**MRPL47 Large ribosomal subunit protein uL29m, Homo sapiens [Q9HD33] (entries 1 to 243 of 730)**

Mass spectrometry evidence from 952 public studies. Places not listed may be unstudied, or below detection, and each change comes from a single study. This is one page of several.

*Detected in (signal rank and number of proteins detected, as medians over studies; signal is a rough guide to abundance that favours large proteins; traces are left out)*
• MUTZ-3 cells; no. 180 of 4200 (1 study)
• PEO1 cells; no. 420 of 6300 (1 study)
• OV231 cells; no. 560 of 7200 (1 study)
• Panc 10.05 cells; no. 610 of 5500 (1 study)
• NCI-H660 cells; no. 810 of 9500 (1 study)
• HEK293T cells (Homo sapiens with Severe acute respiratory syndrome coronavirus 2); no. 820 of 5200 (1 study)
• blastocyst; no. 900 of 5800 (1 study)
• myotubes; no. 870 of 4800 (1 study)
• cancer cell lines; no. 1100 of 6900 (2 studies, 590 to 1600)
• MDA-MB-415 cells; no. 830 of 4000 (1 study)
• Merkel cell carcinoma xenograft tumor (Homo sapiens with Mus musculus); no. 1400 of 11000 (1 study)
• VL-17A cells; no. 1100 of 6100 (1 study)
• OV81.2 cells; no. 1200 of 7200 (1 study)
• colon goblet cells; no. 1200 of 6800 (1 study)
• SW1463 cells; no. 1400 of 8600 (1 study)
• JHOC-5 cells; no. 1200 of 6900 (2 studies)
• OVCAR-3 cells; no. 1300 of 7300 (3 studies, 680 to 2100)
• LGG275 astrocytoma cells; no. 1100 of 5300 (1 study)
• 1BR3-hTERT cells; no. 1300 of 7400 (1 study)
• skin-derived mast cells; no. 980 of 4100 (1 study)
• vertebra bone marrow; no. 1200 of 5400 (1 study)
• A2780 cells; no. 1300 of 7300 (3 studies, 1200 to 1500)
• OVSAHO cells; no. 1100 of 5000 (1 study)
• prostate cancer cells; no. 1100 of 4500 (4 studies, 650 to 2000)
• cultured adipocytes; no. 1200 of 6000 (1 study)
• MEL202 R625G-DEG cells; no. 1500 of 7900 (1 study)
• SK-MEL-2 cells; no. 1300 of 6600 (1 study)
• germinal vesicle oocytes; no. 1300 of 6000 (1 study)
• N/TERT-1 keratinocytes; no. 1400 of 6900 (1 study)
• RH36 cells; no. 1100 of 4300 (1 study)
• mammary xenograft tumor (Homo sapiens with Mus musculus); no. 1500 of 8100 (1 study)
• limbal epithelial stem cells; no. 1100 of 4100 (1 study)
• HEL cells; no. 1300 of 5500 (1 study)
• proximal tubular epithelial cells; no. 1300 of 6400 (1 study)
• SNU-C5 cells (Homo sapiens with Escherichia coli); no. 1600 of 9100 (1 study)
• 2-cell embryo; no. 1300 of 6100 (1 study)
• SNU-C5 cells; no. 1500 of 8000 (1 study)
• valve interstitial cells; no. 1500 of 7600 (1 study)
• LS180 cells; no. 1800 of 11000 (1 study)
• Flp-In T-REx 293 cells; no. 1600 of 8300 (1 study)
• transplanted colon organoids; no. 1200 of 4700 (1 study)
• CD4+ CAR-T cells; no. 1300 of 5100 (1 study)
• rectal cancer; no. 1100 of 4000 (1 study)
• MD55A3 cells; no. 1600 of 7700 (1 study)
• KMS-34 cells; no. 1300 of 4700 (1 study)
• ES-2 cells; no. 1300 of 4800 (1 study)
• IMR-90 cells; no. 1600 of 7500 (1 study)
• colon organoids; no. 1600 of 7500 (1 study)
• pancreatic cancer cells; no. 1400 of 5900 (2 studies, 860 to 2000)
• MIA PaCa-2 cells; no. 1500 of 6100 (9 studies, middle half 1400 to 1700)
• KM12C cells; no. 1600 of 6800 (1 study)
• KURAMOCHI cells; no. 1400 of 5100 (1 study)
• HLE-B3 cells; no. 1300 of 4600 (1 study)
• NIH:OVCAR-3 cells; no. 1400 of 4900 (1 study)
• Huh7 cells (Homo sapiens with MERS coronavirus); no. 1600 of 6900 (1 study)
• ACH-3P cells; no. 990 of 2600 (1 study)
• fibroblasts (Homo sapiens with Human betaherpesvirus 5); no. 1600 of 6900 (1 study)
• colorectal cancer organoids; no. 1600 of 6300 (2 studies, 1400 to 1700)
• QBI-293 cells; no. 1600 of 7000 (1 study)
• BT-20 cells; no. 1500 of 6000 (2 studies, 960 to 2100)
• lymphoma cell lines; no. 1900 of 9100 (1 study)
• BLM cells; no. 1800 of 7700 (1 study)
• HaCaT cells (Homo sapiens with Human alphaherpesvirus 1); no. 1500 of 5800 (1 study)
• HaCaT cells; no. 1500 of 5800 (5 studies, 810 to 2100)
• patient-derived tumoroids; no. 1600 of 6600 (1 study)
• neural progenitor cells; no. 1700 of 7300 (3 studies, 1700 to 2300)
• HEK293 Flp-In cells; no. 1900 of 8400 (1 study)
• low-grade serous ovarian carcinoma cell lines; no. 1500 of 5500 (1 study)
• MCF7 and T47D cells; no. 1800 of 7400 (1 study)
• LNCaP cells; no. 1600 of 6000 (7 studies, 720 to 1900)
• SK-N-SH cells; no. 1200 of 3300 (1 study)
• NCI-H23 cells; no. 1600 of 6100 (2 studies, 1200 to 2000)
• MCF10A cells; no. 1600 of 6000 (8 studies, middle half 1300 to 2000)
• hepatic progenitor cells; no. 1200 of 3400 (1 study)
• differentiated neural progenitor cells; no. 1600 of 5900 (1 study)
• hESC-derived organoids; no. 1800 of 7200 (1 study)
• induced hepatocytes; no. 1600 of 5900 (1 study)
• SK-N-BE(2)-C cells; no. 1400 of 4700 (1 study)
• RPMI-8226 cells; no. 1600 of 6200 (2 studies, 1600 to 1700)
• EA.hy926 cells; no. 1900 of 7900 (2 studies, 1800 to 1900)
• Huh1 cells; no. 1600 of 5900 (2 studies, 1400 to 1800)
• giant cell tumor of bone cells; no. 1800 of 7000 (1 study)
• HT-29 cells; no. 1800 of 7100 (6 studies, 830 to 2300)
• occipital artery; no. 1400 of 4200 (1 study)
• HPAC cells; no. 1700 of 6100 (1 study)
• MFM223 and MDA-MB-231 cells; no. 1800 of 6900 (1 study)
• IGROV1 cells; no. 1500 of 5200 (1 study)
• Ishikawa cells; no. 1600 of 5400 (2 studies, 1500 to 1700)
• SaOS-2 cells; no. 1600 of 5400 (2 studies, 1100 to 2100)
• A549 cells (Homo sapiens with Human adenovirus C serotype 5); no. 1600 of 5600 (1 study)
• osteosarcoma cells; no. 1900 of 7100 (1 study)
• stem cell-derived islets; no. 1500 of 4700 (1 study)
• iPSC-derived cardiac cells; no. 1800 of 6800 (1 study)
• diffuse intrinsic pontine glioma cells; no. 1100 of 2600 (1 study)
• A375R cells; no. 1700 of 5600 (1 study)
• BxPC-3 cells; no. 1300 of 3400 (2 studies)
• iPSC-derived dopaminergic neurons; no. 2100 of 8800 (1 study)
• H441 cells; no. 2000 of 7600 (3 studies, 1200 to 2300)
• SK-MEL-147 cells; no. 2000 of 8000 (1 study)
• RD cells; no. 2000 of 7700 (2 studies, 1400 to 2500)
• mobilized peripheral blood CD34+ cells; no. 2100 of 8300 (1 study)
• iPSC-derived cardiomyocytes; no. 1800 of 6100 (6 studies, 930 to 3900)
• A431 cells; no. 2000 of 7900 (3 studies, 1400 to 2200)
• cardiac microtissue; no. 1300 of 3300 (1 study)
• neural stem cells; no. 2100 of 8400 (2 studies, 1400 to 2700)
• amniotic fluid cells; no. 1200 of 2700 (1 study)
• A549 cells (Homo sapiens with Severe acute respiratory syndrome coronavirus 2); no. 1500 of 4500 (3 studies, 1300 to 3000)
• CD4+ T cells; no. 2000 of 7700 (2 studies, 1900 to 2100)
• endothelial colony forming cells; no. 2100 of 8300 (1 study)
• HCC1937 cells; no. 1500 of 4100 (1 study)
• NB1 cells; no. 2100 of 8300 (2 studies, 1800 to 2400)
• NCI-H1975 cells; no. 2100 of 7900 (1 study)
• A549 cells (Homo sapiens with Simian adenovirus Y25 with Severe acute respiratory syndrome coronavirus 2); no. 1800 of 6400 (1 study)
• HL-60 cells; no. 1700 of 5500 (4 studies, 1200 to 2000)
• SK-OV-3 cells; no. 1600 of 4800 (3 studies, 1200 to 2400)
• hepatocyte-like cells; no. 1300 of 3300 (1 study)
• PSN1 cells; no. 2200 of 8900 (1 study)
• Calu-3 cells; no. 2000 of 7400 (2 studies, 1800 to 2200)
• HSMM-C3 cells; no. 1500 of 4100 (1 study)
• brain endothelial cells; no. 2200 of 8500 (1 study)
• SK-N-SH cells (Homo sapiens with West Nile virus); no. 1300 of 3200 (1 study)
• lung adenocarcinoma cells; no. 2000 of 7100 (2 studies, 1300 to 2600)
• HT-1080 cells; no. 1900 of 6600 (4 studies, 1400 to 2400)
• SH-SY5Y cells; no. 2000 of 7500 (13 studies, middle half 1900 to 2600)
• SK-MEL-28 cells; no. 2000 of 7000 (2 studies, 1900 to 2100)
• myocardium; no. 1300 of 2800 (1 study)
• kidney endothelial cells; no. 2200 of 8500 (1 study)
• pelvis bone marrow; no. 1800 of 5500 (1 study)
• bone marrow mesenchymal stem cells; no. 1800 of 5500 (2 studies, 1600 to 1900)
• oocytes; no. 1000 of 1900 (1 study)
• Huh7 cells; no. 2000 of 7400 (9 studies, middle half 1800 to 2400)
• 22Rv1 cells; no. 1700 of 5100 (9 studies, middle half 1200 to 2200)
• BE(2)-C cells; no. 1800 of 5400 (2 studies, 1300 to 2200)
• HCT116 cells; no. 1800 of 5700 (28 studies, middle half 1600 to 2100)
• lung endothelial cells; no. 2200 of 8500 (1 study)
• LNCaP AI cells; no. 2000 of 6700 (1 study)
• Calu-3 cells (Homo sapiens with Severe acute respiratory syndrome coronavirus 2); no. 2100 of 7400 (4 studies, 1700 to 2800)
• neurons; no. 1800 of 5800 (1 study)
• cancer-associated fibroblasts; no. 2000 of 6700 (2 studies, 1900 to 2000)
• NCI-H292 cells; no. 1100 of 2000 (1 study)
• HEK293 cells; no. 1900 of 6400 (41 studies, middle half 1500 to 2200)
• THP-1 cells (Homo sapiens with Semliki Forest virus); no. 1700 of 4900 (1 study)
• HepG2 cells; no. 1900 of 6000 (20 studies, middle half 1500 to 2300)
• skin organoid epidermis; no. 2000 of 7100 (1 study)
• WM-266-4 cells; no. 1200 of 2500 (1 study)
• embryoid bodies; no. 2100 of 7200 (1 study)
• SK-N-SH cells (Homo sapiens with Japanese encephalitis virus); no. 1400 of 3200 (1 study)
• double-positive cells; no. 1800 of 5800 (1 study)
• skull bone marrow; no. 1600 of 4300 (1 study)
• Hs 578T cells; no. 1800 of 5600 (2 studies, 1700 to 1900)
• Panc-1 cells; no. 2000 of 6600 (5 studies, 1300 to 2600)
• glioblastoma stem cells; no. 1300 of 2900 (2 studies)
• SeAx cells; no. 1400 of 3500 (1 study)
• RD cells (Homo sapiens with Enterovirus A71); no. 1300 of 2600 (1 study)
• LUHMES cells; no. 1700 of 4700 (2 studies, 1600 to 1800)
• osteoblasts; no. 2100 of 7100 (1 study)
• EBC-1 cells; no. 2100 of 7100 (1 study)
• AC16 cells; no. 2000 of 6500 (2 studies, 1800 to 2100)
• CuFi-5 cells; no. 1500 of 3700 (1 study)
• leukemic stem/progenitor cells; no. 2200 of 7800 (1 study)
• H4 cells; no. 1800 of 5100 (1 study)
• OKF6/TERT1 cells; no. 1600 of 4100 (1 study)
• SW620 cells; no. 2000 of 6700 (4 studies, 1800 to 2400)
• telencephalic organoids; no. 1900 of 5900 (1 study)
• U-87 MG cells; no. 1800 of 5200 (4 studies, 980 to 2100)
• prostate cancer organoids; no. 2100 of 7100 (1 study)
• WM239A cells; no. 2100 of 7200 (1 study)
• A549-hACE2 cells; no. 2100 of 6700 (1 study)
• MEG-01 cells; no. 2200 of 7300 (2 studies, 1800 to 2500)
• K562 cells; no. 2100 of 6900 (17 studies, middle half 1700 to 2800)
• A549 cells (Homo sapiens with Influenza A virus); no. 2100 of 7100 (4 studies, 1700 to 2200)
• interventricular septum; no. 1900 of 5400 (1 study)
• T2 cells; no. 1700 of 4700 (1 study)
• tumor pericytes; no. 1900 of 5600 (1 study)
• MV4-11 cells; no. 2000 of 6300 (6 studies, 1100 to 2800)
• MM.1S cells; no. 1900 of 5600 (8 studies, middle half 1600 to 2300)
• A549-hACE2 cells (Homo sapiens with Severe acute respiratory syndrome coronavirus 2); no. 2100 of 6700 (1 study)
• JSQ-3 cells; no. 1500 of 3300 (1 study)
• SW1990 cells; no. 2200 of 7000 (1 study)
• THP-1 cells; no. 2000 of 6100 (10 studies, middle half 1800 to 2500)
• SK-N-BE(2) cells; no. 2100 of 6600 (2 studies, 2000 to 2200)
• subcutaneous adipose tissue; no. 1600 of 3900 (1 study)
• MCF-7 cells; no. 2000 of 5600 (24 studies, middle half 1800 to 2300)
• A549 cells; no. 2100 of 6300 (24 studies, middle half 1700 to 2500)
• liver endothelial cells; no. 2400 of 8400 (1 study)
• imBMEP-A cells; no. 1600 of 3500 (1 study)
• VCaP cells; no. 2100 of 6300 (2 studies, 2000 to 2100)
• CHME3 cells; no. 1600 of 3800 (1 study)
• U251 cells; no. 2100 of 6600 (2 studies, 1700 to 2600)
• bone marrow plasma cells; no. 1800 of 4900 (2 studies, 1600 to 2100)
• CaOV3 cells; no. 1900 of 5000 (1 study)
• choroid plexus organoids; no. 2100 of 6300 (1 study)
• brain; no. 1900 of 5100 (3 studies, 1600 to 2800)
• embryonic stem cells; no. 2200 of 7100 (6 studies, 1800 to 2800)
• MelJuSo cells; no. 1900 of 5000 (2 studies, 1800 to 1900)
• RPE1 cells; no. 1600 of 3800 (4 studies, 1100 to 2300)
• iPSC-derived astrocytes (Homo sapiens with JC polyomavirus); no. 2300 of 7600 (1 study)
• cardiac organoids; no. 1900 of 5200 (2 studies, 1900 to 2000)
• induced pluripotent stem cells; no. 2300 of 7300 (17 studies, middle half 2000 to 2800)
• SCC-25 cells; no. 1500 of 3300 (1 study)
• HSC-6 cells; no. 1500 of 3200 (1 study)
• OMM2.3 cells; no. 1500 of 3300 (1 study)
• cardiac endothelial cells; no. 2500 of 8400 (1 study)
• neuroblastoma cells; no. 1700 of 3800 (1 study)
• PLB-985 cells; no. 2100 of 5900 (1 study)
• gingival fibroblasts (Homo sapiens with Human alphaherpesvirus 1); no. 1900 of 5200 (1 study)
• KM12 cells; no. 2000 of 5500 (2 studies, 1900 to 2100)
• trophectoderm-like cells; no. 2500 of 8600 (1 study)
• right atrium; no. 1900 of 5200 (2 studies, 1500 to 2400)
• KM12SM cells; no. 2200 of 6700 (1 study)
• AGS cells; no. 2000 of 5300 (3 studies)
• induced neurons; no. 2400 of 7600 (3 studies, 1300 to 3500)
• HEK293T cells; no. 2100 of 5800 (35 studies, middle half 1600 to 2500)
• urothelial cells (Homo sapiens with BK polyomavirus); no. 2300 of 7500 (1 study)
• SW480 cells; no. 2300 of 6900 (7 studies, 760 to 3000)
• fibroblasts (Homo sapiens with Murine respirovirus); no. 2300 of 7300 (1 study)
• iPSC-derived cardiomyocyte differentiation culture; no. 1800 of 4400 (1 study)
• SQ20B cells; no. 1500 of 3200 (1 study)
• HFF-1 cells; no. 2000 of 5400 (3 studies, 1600 to 3000)
• aortic endothelial cells; no. 2100 of 6100 (2 studies, 2000 to 2300)
• C3A cells; no. 1600 of 3400 (1 study)
• H460 cells; no. 1900 of 4800 (2 studies, 1700 to 2000)
• OECM-1 cells; no. 2200 of 6700 (1 study)
• kidney; no. 1800 of 4200 (2 studies, 1700 to 1800)
• SEM cells; no. 2500 of 8100 (1 study)
• fibroblasts; no. 2300 of 6800 (5 studies, 1300 to 2600)
• gastric cancer cell lines; no. 2400 of 7500 (1 study)
• Huh7 cells (Homo sapiens with SARS coronavirus); no. 2200 of 6500 (1 study)
• Hep3B2.1-7 cells; no. 2200 of 6600 (1 study)
• TEX cells; no. 2300 of 6800 (1 study)
• luminal progenitor cells; no. 2100 of 5800 (1 study)
• AsPC-1 cells; no. 2000 of 5300 (2 studies, 1600 to 2400)
• bone marrow; no. 1700 of 3800 (2 studies, 1100 to 2400)
• patient-derived glioblastoma cells; no. 1800 of 4100 (1 study)
• RC-K8 cells; no. 2500 of 7800 (1 study)
• HPAF-II cells; no. 1600 of 3400 (2 studies, 1300 to 1900)
• urothelial cells; no. 2400 of 7500 (1 study)
• cultured cancer cells; no. 2600 of 8300 (1 study)
• HPNE cells; no. 2000 of 4900 (1 study)
• Ewing sarcoma xenograft tumors (Homo sapiens with Mus musculus); no. 2100 of 5600 (1 study)
• glioma stem cells; no. 2400 of 7000 (3 studies, 1700 to 2500)
• iPSC-derived endothelial cells; no. 2300 of 6700 (1 study)
• iPSC-derived astrocytes; no. 2300 of 6800 (4 studies, 1600 to 2900)